Peroxidase (Os04g0688500), Oryza sativa [Q7XSU7]

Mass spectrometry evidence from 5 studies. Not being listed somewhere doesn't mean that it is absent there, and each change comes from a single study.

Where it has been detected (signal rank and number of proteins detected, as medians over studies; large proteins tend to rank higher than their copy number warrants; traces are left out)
- seedling [#37 of 4200 (1 study)]
- leaf [#460 of 7500 (3 studies, 190 to 1300)]
- leaf (Oryza sativa with Schizotetranychus oryzae) [#120 of 510 (1 study)]
- shoot (Oryza sativa with Rhizoctonia solani) [#1600 of 4300 (1 study)]
- shoot [#1600 of 4300 (1 study)]